**OGDH, Oxoglutarate dehydrogenase, Chlorocebus sabaeus [A0A0D9RT06]**

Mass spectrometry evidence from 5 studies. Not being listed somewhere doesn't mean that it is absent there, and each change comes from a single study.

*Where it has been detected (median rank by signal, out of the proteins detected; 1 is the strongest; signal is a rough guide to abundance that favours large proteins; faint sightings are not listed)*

COS-7 cells: no. 560 of 7900 (1 study)
Vero E6 cells (Chlorocebus sabaeus with Severe acute respiratory syndrome coronavirus 2): no. 640 of 4300 (4 studies, 400 to 1200)
Vero E6 cells: no. 810 of 5100 (2 studies, 590 to 1000)